Serine protease inhibitor A3F (Serpina3f), Mus musculus

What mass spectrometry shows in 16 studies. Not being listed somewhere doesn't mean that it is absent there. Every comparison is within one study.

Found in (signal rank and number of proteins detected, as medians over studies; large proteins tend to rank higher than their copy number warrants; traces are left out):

• blood plasma (Mus musculus with Candida albicans) — rank 140 of 450 (1 study)
• ascites — rank 380 of 1500 (2 studies, 120 to 640)
• tendon — rank 710 of 2300 (1 study)
• blood serum — rank 390 of 660 (2 studies, 140 to 640)
• liver sinusoidal endothelial cells — rank 1600 of 6500 (1 study)
• liver endothelial cells — rank 1900 of 4100 (1 study)
• kidney glomerulus — rank 3400 of 8800 (1 study)
• small cell lung cancer cells — rank 3600 of 5700 (1 study)
• γδT17 cells — rank 3900 of 6100 (1 study)

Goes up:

• anti-CD40 (40 h) vs naive, in B cells purified from lymph nodes of adult C57BL/6 mice: 5.5x (n=3)
• anti-CD40 + IL-4 (40 h) vs naive, in B cells purified from lymph nodes of adult C57BL/6 mice: 61x (n=3)
• anti-IgM + anti-CD40 (40 h) vs naive, in B cells purified from lymph nodes of adult C57BL/6 mice: 17x (n=3)
• anti-IgM + anti-CD40 + IL-4 (40 h) vs naive, in B cells purified from lymph nodes of adult C57BL/6 mice: 22x (n=3)
• anti-IgM + IL-4 (40 h) vs naive, in B cells purified from lymph nodes of adult C57BL/6 mice: 20x (n=3)
• IFN-γ activation vs resting, in phagosomes isolated from RAW264.7 mouse macrophages: quantified only in IFN-γ (n=3)
• imiquimod with vehicle gel vs vehicle gel only, in back skin of adult mice: 2.6x (n=6)

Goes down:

• Slc6a6 (TauT) knockout vs wild type, in Lin-negative leukemia stem cells sorted from spleens of leukemic mice: 11x (n=5)
• SEKI melanoma xenograft cachexia vs tumour-free controls, males, in liver of BALB/c nude mice: 1.8x (n=2)
• zileuton vs vehicle gel, both with imiquimod, in back skin of adult mice: 2x (n=6)
• cligosiban vs vehicle gel, both with imiquimod, in back skin of adult mice: 2x (n=6)
• anti-IL-17RA antibody vs vehicle gel, both with imiquimod, in back skin of adult mice: 2x (n=6)